yabN (Uncharacterized protein YabN) in Bacillus subtilis

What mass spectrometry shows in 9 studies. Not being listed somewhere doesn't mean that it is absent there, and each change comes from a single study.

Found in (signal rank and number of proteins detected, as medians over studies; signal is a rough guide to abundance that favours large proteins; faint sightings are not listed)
spores and germinating cells	#470 of 1500 (1 study)
pellicle biofilm	#880 of 2500 (1 study)
cultured cells	#750 of 1700 (6 studies, 640 to 1000)
spores	#790 of 1300 (1 study)

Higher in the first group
Bacillus subtilis 168 cells grown in LB; ymcA deletion vs wild type, late exponential phase: 1.7x (n=4)

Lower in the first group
Bacillus subtilis cultures grown in LB medium at 37 °C; 60 min at 54 °C vs before heat shock, wild type: 1.7x (n=3)
Bacillus subtilis cultures grown in LB medium at 37 °C; 30 min at 54 °C vs before heat shock, ymcA deletion: 2.1x (n=3)
Bacillus subtilis cultures grown in LB medium at 37 °C; 60 min at 54 °C vs before heat shock, ymcA deletion: 2x (n=3)